CHLRE_03g182150v5 – TPM domain-containing protein in Chlamydomonas reinhardtii

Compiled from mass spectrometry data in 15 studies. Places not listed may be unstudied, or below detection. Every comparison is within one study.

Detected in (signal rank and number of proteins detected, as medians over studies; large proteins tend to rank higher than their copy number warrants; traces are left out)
* cultured cells — rank 300 of 2600 (12 studies, middle half 190 to 420)

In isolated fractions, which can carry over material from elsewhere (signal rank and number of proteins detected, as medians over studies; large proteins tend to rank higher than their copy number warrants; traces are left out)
* cultured cells, thylakoids — rank 140 of 2200 (1 study)
* thylakoids, BN-PAGE gel region — rank 94 of 820 (1 study)
* cultured cells, thylakoid membranes — rank 120 of 1300 (1 study)
* cultured cells, membranes — rank 280 of 1800 (1 study)